# Arabidopsis thaliana glucan endo-1,3-beta-D-glucosidase (MJB21.9) [Q8VY12]

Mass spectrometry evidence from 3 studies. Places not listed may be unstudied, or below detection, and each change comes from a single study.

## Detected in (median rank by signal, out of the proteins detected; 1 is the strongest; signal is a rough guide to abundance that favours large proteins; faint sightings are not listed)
* leaf trichomes: no. 450 of 940 (1 study)
* seedling: no. 3300 of 6800 (1 study)
* seed: no. 3800 of 7800 (1 study)